== Human saliva proteins captured by streptococcal C5a peptidase versus a GFP control bait ==

Group A Streptococcus commonly colonises the throat, where it meets saliva. Recombinant C5a peptidase, a streptococcal surface protease that cleaves complement C5a, was immobilised on Strep-Tactin resin and incubated with centrifuged, filtered pooled human saliva, and the captured proteins were compared with those from a tagged GFP control bait.

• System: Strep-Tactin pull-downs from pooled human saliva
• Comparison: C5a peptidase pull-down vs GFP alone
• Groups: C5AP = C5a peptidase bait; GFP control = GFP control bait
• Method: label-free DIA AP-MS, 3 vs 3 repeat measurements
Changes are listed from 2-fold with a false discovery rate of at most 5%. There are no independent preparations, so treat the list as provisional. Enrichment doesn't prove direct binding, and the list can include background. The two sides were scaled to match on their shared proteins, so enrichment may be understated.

Of 183 proteins compared, 8 were enriched.

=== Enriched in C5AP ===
• Kininogen-1 (KNG1) [P01042]: 14×, 2/2 agree
• Immunoglobulin heavy constant gamma 1 (IGHG1) [P01857]: 7.4×, 3/3 agree
• Immunoglobulin lambda constant 2 (IGLC2) [P0DOY2]: 6.2×, 3/3 agree
• Azurocidin (AZU1) [P20160]: 6×, 3/3 agree
• Immunoglobulin heavy constant gamma 3 (IGHG3) [P01860]: 3.5×, 3/3 agree
• Immunoglobulin kappa variable 4-1 (IGKV4-1) [P06312]: 2.1×, 3/3 agree

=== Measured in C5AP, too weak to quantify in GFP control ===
• Acyl-CoA-binding protein (DBI) [P07108]: 3/3 replicates
• Immunoglobulin heavy variable 3-30 (IGHV3-30) [P01768]: 3/3 replicates

Kininogen-1 is the most strongly enriched salivary protein, followed by IgG chains and azurocidin, a neutrophil granule protein that reaches saliva from the oral cavity. The enriched set is small: few salivary proteins passed the strict enrichment test against the control.